== ROHU_006005, 75 kDa glucose-regulated protein in Labeo rohita ==

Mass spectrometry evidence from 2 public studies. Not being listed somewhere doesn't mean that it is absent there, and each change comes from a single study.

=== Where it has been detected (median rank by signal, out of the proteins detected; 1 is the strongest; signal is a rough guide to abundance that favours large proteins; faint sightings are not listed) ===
- kidney (Labeo rohita with Edwardsiella tarda); rank 160 of 660 (1 study)
- intestine; rank 400 of 2000 (1 study)
- kidney; rank 260 of 820 (1 study)